PA14_25220 Peptidoglycan-binding protein CsiV in Pseudomonas aeruginosa [A0A0H2ZD78]

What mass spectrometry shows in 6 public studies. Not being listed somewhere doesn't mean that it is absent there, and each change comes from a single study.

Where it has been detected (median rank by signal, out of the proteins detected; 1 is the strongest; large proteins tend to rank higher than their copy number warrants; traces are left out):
- cultured cells: rank 1100 of 2700 (5 studies, 440 to 1600)
- pellicle biofilm: rank 1200 of 1800 (1 study)

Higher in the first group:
- Pseudomonas aeruginosa PA14 liquid cultures; 6 h vs 1 h of growth: 2-fold (n=4)